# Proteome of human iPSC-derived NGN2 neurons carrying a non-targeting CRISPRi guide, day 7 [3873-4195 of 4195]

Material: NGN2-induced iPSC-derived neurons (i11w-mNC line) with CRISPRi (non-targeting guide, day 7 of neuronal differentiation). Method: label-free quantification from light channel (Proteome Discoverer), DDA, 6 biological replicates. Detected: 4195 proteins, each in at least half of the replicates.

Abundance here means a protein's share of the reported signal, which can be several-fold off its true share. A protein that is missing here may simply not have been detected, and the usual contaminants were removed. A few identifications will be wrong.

- WIPF2, WAS/WASL-interacting protein family member 2 [Q8TF74] | 1.8 ppm
- ARFGAP3, ADP-ribosylation factor GTPase-activating protein 3 [Q9NP61] | 1.8 ppm
- L1TD1, LINE-1 type transposase domain-containing protein 1 [Q5T7N2] | 1.8 ppm
- RPRD2, Regulation of nuclear pre-mRNA domain-containing protein 2 [Q5VT52] | 1.8 ppm
- CENPA, Histone H3-like centromeric protein A [P49450] | 1.8 ppm
- CWF19L1, CWF19-like protein 1 [Q69YN2] | 1.8 ppm
- SF3B5, Splicing factor 3B subunit 5 [Q9BWJ5] | 1.8 ppm
- ASPSCR1, Tether containing UBX domain for GLUT4 [Q9BZE9] | 1.8 ppm
- GPC4, Glypican-4 [O75487] | 1.8 ppm
- CPEB2, Cytoplasmic polyadenylation element-binding protein 2 [Q7Z5Q1] | 1.8 ppm
- MOV10, Helicase MOV-10 [Q9HCE1] | 1.8 ppm
- RAI1, Retinoic acid-induced protein 1 [Q7Z5J4] | 1.8 ppm
- RFK, Riboflavin kinase [Q969G6] | 1.7 ppm
- RPS6KA3, Ribosomal protein S6 kinase alpha-3 [P51812] | 1.7 ppm
- ST7, Suppressor of tumorigenicity 7 protein [Q9NRC1] | 1.7 ppm
- INTS5, Integrator complex subunit 5 [Q6P9B9] | 1.7 ppm
- COMMD4, COMM domain-containing protein 4 [Q9H0A8] | 1.7 ppm
- AP3M2, AP-3 complex subunit mu-2 [P53677] | 1.7 ppm
- HERC2, E3 ubiquitin-protein ligase HERC2 [O95714] | 1.7 ppm
- PHAX, Phosphorylated adapter RNA export protein [Q9H814] | 1.7 ppm
- PPP6R2, Serine/threonine-protein phosphatase 6 regulatory subunit 2 [O75170] | 1.7 ppm
- CCNT2, Cyclin-T2 [O60583] | 1.7 ppm
- NSG2, Neuronal vesicle trafficking-associated protein 2 [Q9Y328] | 1.7 ppm
- UBQLN1, Ubiquilin-1 [Q9UMX0] | 1.7 ppm
- NKRF, NF-kappa-B-repressing factor [O15226] | 1.7 ppm
- MINK1, Misshapen-like kinase 1 [Q8N4C8] | 1.7 ppm
- MSH3, DNA mismatch repair protein Msh3 [P20585] | 1.7 ppm
- BOD1L1, Biorientation of chromosomes in cell division protein 1-like 1 [Q8NFC6] | 1.7 ppm
- HEATR3, HEAT repeat-containing protein 3 [Q7Z4Q2] | 1.7 ppm
- MED23, Mediator of RNA polymerase II transcription subunit 23 [Q9ULK4] | 1.7 ppm
- SUZ12, Polycomb protein SUZ12 [Q15022] | 1.6 ppm
- MAPK10, Mitogen-activated protein kinase 10 [P53779] | 1.6 ppm
- GPKOW, G-patch domain and KOW motifs-containing protein [Q92917] | 1.6 ppm
- ETFDH, Electron transfer flavoprotein-ubiquinone oxidoreductase, mitochondrial [Q16134] | 1.6 ppm
- POGLUT2, Protein O-glucosyltransferase 2 [Q6UW63] | 1.6 ppm
- INSM1, Insulinoma-associated protein 1 [Q01101] | 1.6 ppm
- SLC9A6, Sodium/hydrogen exchanger 6 [Q92581] | 1.6 ppm
- TMED8, Protein TMED8 [Q6PL24] | 1.6 ppm
- TMEM132E, Transmembrane protein 132E [Q6IEE7] | 1.6 ppm
- GAN, Gigaxonin [Q9H2C0] | 1.6 ppm
- BSDC1, BSD domain-containing protein 1 [Q9NW68] | 1.6 ppm
- SAAL1, Protein SAAL1 [Q96ER3] | 1.6 ppm
- CCDC51, Mitochondrial potassium channel [Q96ER9] | 1.6 ppm
- NOCT, Nocturnin [Q9UK39] | 1.6 ppm
- TTYH2, Protein tweety homolog 2 [Q9BSA4] | 1.5 ppm
- PRRT2, Proline-rich transmembrane protein 2 [Q7Z6L0] | 1.5 ppm
- SLC44A3, Choline transporter-like protein 3 [Q8N4M1] | 1.5 ppm
- PIP5K1A, Phosphatidylinositol 4-phosphate 5-kinase type-1 alpha [Q99755] | 1.5 ppm
- CIAO2B, Cytosolic iron-sulfur assembly component 2B [Q9Y3D0] | 1.5 ppm
- USP4, Ubiquitin carboxyl-terminal hydrolase 4 [Q13107] | 1.5 ppm
- PAIP2, Polyadenylate-binding protein-interacting protein 2 [Q9BPZ3] | 1.5 ppm
- PIGK, GPI-anchor transamidase [Q92643] | 1.5 ppm
- UBE4A, Ubiquitin conjugation factor E4 A [Q14139] | 1.5 ppm
- SIPA1L1, Signal-induced proliferation-associated 1-like protein 1 [O43166] | 1.5 ppm
- INTS11, Integrator complex subunit 11 [Q5TA45] | 1.5 ppm
- S100A8, Protein S100-A8 [P05109] | 1.5 ppm
- ANKRD46, Ankyrin repeat domain-containing protein 46 [Q86W74] | 1.5 ppm
- BHMT, Betaine--homocysteine S-methyltransferase 1 [Q93088] | 1.5 ppm
- ERAP1, Endoplasmic reticulum aminopeptidase 1 [Q9NZ08] | 1.5 ppm
- MANBAL, Protein MANBAL [Q9NQG1] | 1.5 ppm
- DDRGK1, DDRGK domain-containing protein 1 [Q96HY6] | 1.4 ppm
- SMARCA1, SWI/SNF-related matrix-associated actin-dependent regulator of chromatin subfamily A member 1 [P28370] | 1.4 ppm
- TMEM169, Transmembrane protein 169 [Q96HH4] | 1.4 ppm
- TARS3, Threonine--tRNA ligase 2, cytoplasmic [A2RTX5] | 1.4 ppm
- WASHC2C, WASH complex subunit 2C [Q9Y4E1] | 1.4 ppm
- RBM19, Probable RNA-binding protein 19 [Q9Y4C8] | 1.4 ppm
- ARID4B, AT-rich interactive domain-containing protein 4B [Q4LE39] | 1.4 ppm
- PANK3, Pantothenate kinase 3 [Q9H999] | 1.4 ppm
- C9orf78, Splicing factor C9orf78 [Q9NZ63] | 1.4 ppm
- CHGA, Chromogranin-A [P10645] | 1.4 ppm
- AMFR, E3 ubiquitin-protein ligase AMFR [Q9UKV5] | 1.4 ppm
- SPG21, Maspardin [Q9NZD8] | 1.4 ppm
- ZYG11B, Protein zyg-11 homolog B [Q9C0D3] | 1.4 ppm
- SLC39A14, Metal cation symporter ZIP14 [Q15043] | 1.4 ppm
- YJU2, Splicing factor YJU2 [Q9BW85] | 1.4 ppm
- SMARCD3, SWI/SNF-related matrix-associated actin-dependent regulator of chromatin subfamily D member 3 [Q6STE5] | 1.4 ppm
- ENSA, Alpha-endosulfine [O43768] | 1.4 ppm
- NIBAN2, Protein Niban 2 [Q96TA1] | 1.4 ppm
- PLCL2, Inactive phospholipase C-like protein 2 [Q9UPR0] | 1.4 ppm
- ZNF773, Zinc finger protein 773 [Q6PK81] | 1.4 ppm
- PHF3, PHD finger protein 3 [Q92576] | 1.4 ppm
- VGF, Neurosecretory protein VGF [O15240] | 1.4 ppm
- ZNF618, Zinc finger protein 618 [Q5T7W0] | 1.4 ppm
- WASH6P, WAS protein family homolog 6 [Q9NQA3] | 1.4 ppm
- PSME1, Proteasome activator complex subunit 1 [Q06323] | 1.4 ppm
- ATP2B4, Plasma membrane calcium-transporting ATPase 4 [P23634] | 1.4 ppm
- MRPS2, Small ribosomal subunit protein uS2m [Q9Y399] | 1.4 ppm
- VPS35L, VPS35 endosomal protein-sorting factor-like [Q7Z3J2] | 1.3 ppm
- SIRT5, NAD-dependent protein deacylase sirtuin-5, mitochondrial [Q9NXA8] | 1.3 ppm
- NOMO2, BOS complex subunit NOMO2 [Q5JPE7] | 1.3 ppm
- GPR107, Protein GPR107 [Q5VW38] | 1.3 ppm
- RPUSD2, Pseudouridylate synthase RPUSD2 [Q8IZ73] | 1.3 ppm
- SYNE1, Nesprin-1 [Q8NF91] | 1.3 ppm
- ITM2C, Integral membrane protein 2C [Q9NQX7] | 1.3 ppm
- ZNF318, Zinc finger protein 318 [Q5VUA4] | 1.3 ppm
- NDUFAF2, NADH dehydrogenase [ubiquinone] 1 alpha subcomplex assembly factor 2 [Q8N183] | 1.3 ppm
- ABHD11, sn-1-specific diacylglycerol lipase ABHD11 [Q8NFV4] | 1.3 ppm
- ABL2, Tyrosine-protein kinase ABL2 [P42684] | 1.3 ppm
- MID1, E3 ubiquitin-protein ligase Midline-1 [O15344] | 1.3 ppm
- PPIL4, Peptidyl-prolyl cis-trans isomerase-like 4 [Q8WUA2] | 1.3 ppm
- DPCD, Protein DPCD [Q9BVM2] | 1.3 ppm
- SPRYD7, SPRY domain-containing protein 7 [Q5W111] | 1.3 ppm
- ARMH3, Armadillo-like helical domain-containing protein 3 [Q5T2E6] | 1.3 ppm
- ITGA7, Integrin alpha-7 [Q13683] | 1.3 ppm
- GCLC, Glutamate--cysteine ligase catalytic subunit [P48506] | 1.3 ppm
- APPL2, DCC-interacting protein 13-beta [Q8NEU8] | 1.3 ppm
- KRI1, Protein KRI1 homolog [Q8N9T8] | 1.3 ppm
- AMBRA1, Activating molecule in BECN1-regulated autophagy protein 1 [Q9C0C7] | 1.3 ppm
- IPO11, Importin-11 [Q9UI26] | 1.3 ppm
- RBM7, RNA-binding protein 7 [Q9Y580] | 1.3 ppm
- MAEA, E3 ubiquitin-protein transferase MAEA [Q7L5Y9] | 1.2 ppm
- SDF2L1, Stromal cell-derived factor 2-like protein 1 [Q9HCN8] | 1.2 ppm
- RFX3, Transcription factor RFX3 [P48380] | 1.2 ppm
- STAT3, Signal transducer and activator of transcription 3 [P40763] | 1.2 ppm
- MANBA, Beta-mannosidase [O00462] | 1.2 ppm
- TRIM46, Tripartite motif-containing protein 46 [Q7Z4K8] | 1.2 ppm
- METTL1, tRNA (guanine-N(7)-)-methyltransferase [Q9UBP6] | 1.2 ppm
- PRR36, Proline-rich protein 36 [Q9H6K5] | 1.2 ppm
- PTP4A1, Protein tyrosine phosphatase type IVA 1 [Q93096] | 1.2 ppm
- RALYL, RNA-binding Raly-like protein [Q86SE5] | 1.2 ppm
- MSTO1, Protein misato homolog 1 [Q9BUK6] | 1.2 ppm
- BRAF, Serine/threonine-protein kinase B-raf [P15056] | 1.2 ppm
- SDF4, 45 kDa calcium-binding protein [Q9BRK5] | 1.2 ppm
- DNM3, Dynamin-3 [Q9UQ16] | 1.2 ppm
- SEPTIN8, Septin-8 [Q92599] | 1.2 ppm
- NTF3, Neurotrophin-3 [P20783] | 1.2 ppm
- POTEI, POTE ankyrin domain family member I [P0CG38] | 1.2 ppm
- PBXIP1, Pre-B-cell leukemia transcription factor-interacting protein 1 [Q96AQ6] | 1.2 ppm
- SETD1A, Histone-lysine N-methyltransferase SETD1A [O15047] | 1.2 ppm
- UBTD2, Ubiquitin domain-containing protein 2 [Q8WUN7] | 1.2 ppm
- PCP4, Calmodulin regulator protein PCP4 [P48539] | 1.2 ppm
- CD99L2, CD99 antigen-like protein 2 [Q8TCZ2] | 1.2 ppm
- SCD5, Stearoyl-CoA desaturase 5 [Q86SK9] | 1.2 ppm
- ENDOD1, Endonuclease domain-containing 1 protein [O94919] | 1.1 ppm
- CCNL1, Cyclin-L1 [Q9UK58] | 1.1 ppm
- IBA57, Iron-sulfur cluster assembly factor IBA57, mitochondrial [Q5T440] | 1.1 ppm
- SRGAP1, SLIT-ROBO Rho GTPase-activating protein 1 [Q7Z6B7] | 1.1 ppm
- PTPN2, Tyrosine-protein phosphatase non-receptor type 2 [P17706] | 1.1 ppm
- SCN3B, Sodium channel regulatory subunit beta-3 [Q9NY72] | 1.1 ppm
- MACO1, Macoilin [Q8N5G2] | 1.1 ppm
- GPC6, Glypican-6 [Q9Y625] | 1.1 ppm
- TP53BP2, Apoptosis-stimulating of p53 protein 2 [Q13625] | 1.1 ppm
- RAB9B, Ras-related protein Rab-9B [Q9NP90] | 1.1 ppm
- ABLIM2, Actin-binding LIM protein 2 [Q6H8Q1] | 1.1 ppm
- THAP11, THAP domain-containing protein 11 [Q96EK4] | 1.1 ppm
- SMPD3, Sphingomyelin phosphodiesterase 3 [Q9NY59] | 1.1 ppm
- PLXNA4, Plexin-A4 [Q9HCM2] | 1.1 ppm
- CYP20A1, Cytochrome P450 20A1 [Q6UW02] | 1.1 ppm
- MTMR7, Phosphatidylinositol-3-phosphate phosphatase MTMR7 [Q9Y216] | 1.1 ppm
- CD2BP2, CD2 antigen cytoplasmic tail-binding protein 2 [O95400] | 1.1 ppm
- NUMBL, Numb-like protein [Q9Y6R0] | 1.1 ppm
- KAZN, Kazrin [Q674X7] | 1.1 ppm
- TMEM164, Transmembrane protein 164 [Q5U3C3] | 1.1 ppm
- ACTA1, Actin, alpha skeletal muscle [P68133] | 1 ppm
- RBM34, RNA-binding protein 34 [P42696] | 1 ppm
- OSBPL5, Oxysterol-binding protein-related protein 5 [Q9H0X9] | 1 ppm
- PHF21A, PHD finger protein 21A [Q96BD5] | 1 ppm
- IPO13, Importin-13 [O94829] | 1 ppm
- BMPER, BMP-binding endothelial regulator protein [Q8N8U9] | 1 ppm
- RGMA, Repulsive guidance molecule A [Q96B86] | 1 ppm
- ZFP3, Zinc finger protein 3 homolog [Q96NJ6] | 1 ppm
- NSG1, Neuronal vesicle trafficking-associated protein 1 [P42857] | 1 ppm
- DENND2A, DENN domain-containing protein 2A [Q9ULE3] | 1 ppm
- SMC2, Structural maintenance of chromosomes protein 2 [O95347] | 0.98 ppm
- DOCK3, Dedicator of cytokinesis protein 3 [Q8IZD9] | 0.97 ppm
- MRS2, Magnesium transporter MRS2 homolog, mitochondrial [Q9HD23] | 0.97 ppm
- LUZP1, Leucine zipper protein 1 [Q86V48] | 0.97 ppm
- QTRT1, Queuine tRNA-ribosyltransferase catalytic subunit 1 [Q9BXR0] | 0.97 ppm
- FAM120A, Constitutive coactivator of PPAR-gamma-like protein 1 [Q9NZB2] | 0.97 ppm
- B4GALNT1, Beta-1,4 N-acetylgalactosaminyltransferase 1 [Q00973] | 0.97 ppm
- CUTC, Copper homeostasis protein cutC homolog [Q9NTM9] | 0.96 ppm
- CNTNAP5, Contactin-associated protein-like 5 [Q8WYK1] | 0.96 ppm
- SH3GL2, Endophilin-A1 [Q99962] | 0.96 ppm
- PLCB3, 1-phosphatidylinositol 4,5-bisphosphate phosphodiesterase beta-3 [Q01970] | 0.96 ppm
- BPTF, Nucleosome-remodeling factor subunit BPTF [Q12830] | 0.95 ppm
- NUDT15, Nucleotide triphosphate diphosphatase NUDT15 [Q9NV35] | 0.95 ppm
- DNAJC16, DnaJ homolog subfamily C member 16 [Q9Y2G8] | 0.95 ppm
- RAPGEF2, Rap guanine nucleotide exchange factor 2 [Q9Y4G8] | 0.94 ppm
- TRMT5, tRNA (guanine(37)-N(1))-methyltransferase [Q32P41] | 0.94 ppm
- BRAT1, Integrator complex assembly factor BRAT1 [Q6PJG6] | 0.94 ppm
- DERA, Deoxyribose-phosphate aldolase [Q9Y315] | 0.94 ppm
- NEK9, Serine/threonine-protein kinase Nek9 [Q8TD19] | 0.93 ppm
- RIMS2, Regulating synaptic membrane exocytosis protein 2 [Q9UQ26] | 0.93 ppm
- NAGLU, Alpha-N-acetylglucosaminidase [P54802] | 0.93 ppm
- IRF2BPL, Probable E3 ubiquitin-protein ligase IRF2BPL [Q9H1B7] | 0.93 ppm
- NOMO1, BOS complex subunit NOMO1 [Q15155] | 0.93 ppm
- ALCAM, CD166 antigen [Q13740] | 0.92 ppm
- RAF1, RAF proto-oncogene serine/threonine-protein kinase [P04049] | 0.92 ppm
- RTKN, Rhotekin [Q9BST9] | 0.9 ppm
- ZNF90, Zinc finger protein 90 [Q03938] | 0.9 ppm
- ZNF281, Zinc finger protein 281 [Q9Y2X9] | 0.9 ppm
- MFGE8, Lactadherin [Q08431] | 0.89 ppm
- EIPR1, EARP and GARP complex-interacting protein 1 [Q53HC9] | 0.88 ppm
- EHBP1, EH domain-binding protein 1 [Q8NDI1] | 0.87 ppm
- SHROOM2, Protein Shroom2 [Q13796] | 0.87 ppm
- RHOT2, Mitochondrial Rho GTPase 2 [Q8IXI1] | 0.87 ppm
- MEPCE, 7SK snRNA methylphosphate capping enzyme [Q7L2J0] | 0.86 ppm
- PLEKHA6, Pleckstrin homology domain-containing family A member 6 [Q9Y2H5] | 0.86 ppm
- LNPEP, Leucyl-cystinyl aminopeptidase [Q9UIQ6] | 0.85 ppm
- PTPRD, Receptor-type tyrosine-protein phosphatase delta [P23468] | 0.84 ppm
- STX18, Syntaxin-18 [Q9P2W9] | 0.84 ppm
- EZH2, Histone-lysine N-methyltransferase EZH2 [Q15910] | 0.83 ppm
- PNPLA8, Calcium-independent phospholipase A2-gamma [Q9NP80] | 0.83 ppm
- GLA, Alpha-galactosidase A [P06280] | 0.82 ppm
- BCAM, Basal cell adhesion molecule [P50895] | 0.82 ppm
- ANKLE2, Ankyrin repeat and LEM domain-containing protein 2 [Q86XL3] | 0.82 ppm
- ZC3H13, Zinc finger CCCH domain-containing protein 13 [Q5T200] | 0.81 ppm
- DMTN, Dematin [Q08495] | 0.81 ppm
- RB1CC1, RB1-inducible coiled-coil protein 1 [Q8TDY2] | 0.81 ppm
- CELSR2, Cadherin EGF LAG seven-pass G-type receptor 2 [Q9HCU4] | 0.81 ppm
- LZTS1, Leucine zipper putative tumor suppressor 1 [Q9Y250] | 0.79 ppm
- WDR6, tRNA (34-2'-O)-methyltransferase regulator WDR6 [Q9NNW5] | 0.79 ppm
- MED27, Mediator of RNA polymerase II transcription subunit 27 [Q6P2C8] | 0.78 ppm
- UBR3, E3 ubiquitin-protein ligase UBR3 [Q6ZT12] | 0.78 ppm
- HID1, Protein HID1 [Q8IV36] | 0.78 ppm
- PGGT1B, Geranylgeranyl transferase type-1 subunit beta [P53609] | 0.77 ppm
- KCTD10, BTB/POZ domain-containing adapter for CUL3-mediated RhoA degradation protein 3 [Q9H3F6] | 0.77 ppm
- MICU1, Calcium uptake protein 1, mitochondrial [Q9BPX6] | 0.76 ppm
- ZDHHC5, Palmitoyltransferase ZDHHC5 [Q9C0B5] | 0.76 ppm
- TSPYL5, Testis-specific Y-encoded-like protein 5 [Q86VY4] | 0.75 ppm
- DCAF1, DDB1- and CUL4-associated factor 1 [Q9Y4B6] | 0.75 ppm
- LRP8, Low-density lipoprotein receptor-related protein 8 [Q14114] | 0.74 ppm
- RAPGEF6, Rap guanine nucleotide exchange factor 6 [Q8TEU7] | 0.74 ppm
- TCEAL4, Transcription elongation factor A protein-like 4 [Q96EI5] | 0.74 ppm
- CHN2, Beta-chimaerin [P52757] | 0.74 ppm
- PEX1, Peroxisomal ATPase PEX1 [O43933] | 0.73 ppm
- RPS6KA1, Ribosomal protein S6 kinase alpha-1 [Q15418] | 0.73 ppm
- ZNF14, Zinc finger protein 14 [P17017] | 0.73 ppm
- ZNF627, Zinc finger protein 627 [Q7L945] | 0.73 ppm
- CC2D1A, Coiled-coil and C2 domain-containing protein 1A [Q6P1N0] | 0.72 ppm
- NBAS, NBAS subunit of NRZ tethering complex [A2RRP1] | 0.71 ppm
- DHX8, ATP-dependent RNA helicase DHX8 [Q14562] | 0.7 ppm
- TMEFF2, Tomoregulin-2 [Q9UIK5] | 0.69 ppm
- SPEN, Msx2-interacting protein [Q96T58] | 0.69 ppm
- PALLD, Palladin [Q8WX93] | 0.69 ppm
- FUT8, Alpha-(1,6)-fucosyltransferase [Q9BYC5] | 0.68 ppm
- KCTD5, BTB/POZ domain-containing protein KCTD5 [Q9NXV2] | 0.68 ppm
- RASAL2, Ras GTPase-activating protein nGAP [Q9UJF2] | 0.67 ppm
- TBK1, Serine/threonine-protein kinase TBK1 [Q9UHD2] | 0.66 ppm
- MCMBP, Mini-chromosome maintenance complex-binding protein [Q9BTE3] | 0.66 ppm
- HSPA14, Heat shock 70 kDa protein 14 [Q0VDF9] | 0.66 ppm
- SUGP1, SURP and G-patch domain-containing protein 1 [Q8IWZ8] | 0.65 ppm
- PDCL, Phosducin-like protein [Q13371] | 0.65 ppm
- MRPL32, Large ribosomal subunit protein bL32m [Q9BYC8] | 0.65 ppm
- DNAJC12, DnaJ homolog subfamily C member 12 [Q9UKB3] | 0.64 ppm
- ZKSCAN3, Zinc finger protein with KRAB and SCAN domains 3 [Q9BRR0] | 0.64 ppm
- XKR4, XK-related protein 4 [Q5GH76] | 0.63 ppm
- CREBBP, CREB-binding protein [Q92793] | 0.61 ppm
- NOL10, Nucleolar protein 10 [Q9BSC4] | 0.61 ppm
- PEX14, Peroxisomal membrane protein PEX14 [O75381] | 0.6 ppm
- MAGED1, Melanoma-associated antigen D1 [Q9Y5V3] | 0.59 ppm
- ATP2A3, Sarcoplasmic/endoplasmic reticulum calcium ATPase 3 [Q93084] | 0.58 ppm
- ZNF8, Zinc finger protein 8 [P17098] | 0.57 ppm
- FIG4, Polyphosphoinositide phosphatase [Q92562] | 0.57 ppm
- GNPAT, Dihydroxyacetone phosphate acyltransferase [O15228] | 0.57 ppm
- SLC17A5, Sialin [Q9NRA2] | 0.56 ppm
- RING1, E3 ubiquitin-protein ligase RING1 [Q06587] | 0.56 ppm
- MTARC1, Mitochondrial amidoxime-reducing component 1 [Q5VT66] | 0.56 ppm
- PLCXD3, PI-PLC X domain-containing protein 3 [Q63HM9] | 0.56 ppm
- CSNK1G2, Casein kinase I isoform gamma-2 [P78368] | 0.54 ppm
- CPOX, Oxygen-dependent coproporphyrinogen-III oxidase, mitochondrial [P36551] | 0.53 ppm
- SOX4, Transcription factor SOX-4 [Q06945] | 0.53 ppm
- SOX11, Transcription factor SOX-11 [P35716] | 0.53 ppm
- ZZEF1, Zinc finger ZZ-type and EF-hand domain-containing protein 1 [O43149] | 0.52 ppm
- RPF1, Ribosome production factor 1 [Q9H9Y2] | 0.52 ppm
- DPPA4, Developmental pluripotency-associated protein 4 [Q7L190] | 0.52 ppm
- ITM2B, Integral membrane protein 2B [Q9Y287] | 0.51 ppm
- PLD2, Phospholipase D2 [O14939] | 0.51 ppm
- PHLDB1, Pleckstrin homology-like domain family B member 1 [Q86UU1] | 0.51 ppm
- ZCCHC8, Zinc finger CCHC domain-containing protein 8 [Q6NZY4] | 0.51 ppm
- SPIN2B, Spindlin-2B [Q9BPZ2] | 0.5 ppm
- MAGI3, Membrane-associated guanylate kinase, WW and PDZ domain-containing protein 3 [Q5TCQ9] | 0.5 ppm
- ZNF260, Zinc finger protein 260 [Q3ZCT1] | 0.49 ppm
- RCHY1, RING finger and CHY zinc finger domain-containing protein 1 [Q96PM5] | 0.49 ppm
- TCF25, Ribosome quality control complex subunit TCF25 [Q9BQ70] | 0.49 ppm
- LPCAT4, Lysophospholipid acyltransferase LPCAT4 [Q643R3] | 0.49 ppm
- CCDC12, Coiled-coil domain-containing protein 12 [Q8WUD4] | 0.48 ppm
- ACTR3B, Actin-related protein 3B [Q9P1U1] | 0.47 ppm
- POLR3B, DNA-directed RNA polymerase III subunit RPC2 [Q9NW08] | 0.47 ppm
- C5orf22, UPF0489 protein C5orf22 [Q49AR2] | 0.47 ppm
- PI4K2A, Phosphatidylinositol 4-kinase type 2-alpha [Q9BTU6] | 0.46 ppm
- GNB5, Guanine nucleotide-binding protein subunit beta-5 [O14775] | 0.45 ppm
- FAM120B, Constitutive coactivator of peroxisome proliferator-activated receptor gamma [Q96EK7] | 0.45 ppm
- UIMC1, BRCA1-A complex subunit RAP80 [Q96RL1] | 0.45 ppm
- GNAL, Guanine nucleotide-binding protein G(olf) subunit alpha [P38405] | 0.44 ppm
- CEMIP2, Cell surface hyaluronidase CEMIP2 [Q9UHN6] | 0.44 ppm
- UHRF2, E3 ubiquitin-protein ligase UHRF2 [Q96PU4] | 0.43 ppm
- ZFAND2B, AN1-type zinc finger protein 2B [Q8WV99] | 0.42 ppm
- EYA3, Protein phosphatase EYA3 [Q99504] | 0.42 ppm
- HTRA2, Serine protease HTRA2, mitochondrial [O43464] | 0.42 ppm
- FAM131B, Protein FAM131B [Q86XD5] | 0.41 ppm
- ZNF778, Zinc finger protein 778 [Q96MU6] | 0.4 ppm
- UBXN6, UBX domain-containing protein 6 [Q9BZV1] | 0.4 ppm
- ZC3HAV1, Zinc finger CCCH-type antiviral protein 1 [Q7Z2W4] | 0.38 ppm
- SHPK, Sedoheptulokinase [Q9UHJ6] | 0.36 ppm
- ZKSCAN8, Zinc finger protein with KRAB and SCAN domains 8 [Q15776] | 0.36 ppm
- KMT2D, Histone-lysine N-methyltransferase 2D [O14686] | 0.36 ppm
- TRAF3, TNF receptor-associated factor 3 [Q13114] | 0.34 ppm
- ING5, Inhibitor of growth protein 5 [Q8WYH8] | 0.33 ppm
- ZNF445, Zinc finger protein 445 [P59923] | 0.32 ppm
- RBBP6, E3 ubiquitin-protein ligase RBBP6 [Q7Z6E9] | 0.32 ppm
- VPS39, Vam6/Vps39-like protein [Q96JC1] | 0.32 ppm
- GPRASP1, G-protein coupled receptor-associated sorting protein 1 [Q5JY77] | 0.31 ppm
- CROCC, Rootletin [Q5TZA2] | 0.29 ppm
- EXOC6, Exocyst complex component 6 [Q8TAG9] | 0.28 ppm
- ZNF668, Zinc finger protein 668 [Q96K58] | 0.27 ppm
- ROCK1, Rho-associated protein kinase 1 [Q13464] | 0.26 ppm
- MAPK8IP1, C-Jun-amino-terminal kinase-interacting protein 1 [Q9UQF2] | 0.24 ppm
- CENPC, Centromere protein C [Q03188] | 0.24 ppm
- FAM117B, Protein FAM117B [Q6P1L5] | 0.24 ppm
- NAP1L5, Nucleosome assembly protein 1-like 5 [Q96NT1] | 0.23 ppm
- PAK3, Serine/threonine-protein kinase PAK 3 [O75914] | 0.23 ppm
- HERC1, Probable E3 ubiquitin-protein ligase HERC1 [Q15751] | 0.23 ppm
- PCNT, Pericentrin [O95613] | 0.22 ppm
- VPS52, Vacuolar protein sorting-associated protein 52 homolog [Q8N1B4] | 0.2 ppm
- PLSCR3, Phospholipid scramblase 3 [Q9NRY6] | 0.19 ppm
- SEC61A2, Protein transport protein Sec61 subunit alpha isoform 2 [Q9H9S3] | 0.18 ppm
- CDK13, Cyclin-dependent kinase 13 [Q14004] | 0.15 ppm
- ZNF830, Zinc finger protein 830 [Q96NB3] | 0.13 ppm
- ATP6V1F, V-type proton ATPase subunit F [Q16864] | 0.12 ppm
- ZFP37, Zinc finger protein 37 homolog [Q9Y6Q3] | 0.11 ppm
- ZKSCAN7, Zinc finger protein with KRAB and SCAN domains 7 [Q9P0L1] | 0.091 ppm
- TTC27, Tetratricopeptide repeat protein 27 [Q6P3X3] | 0.064 ppm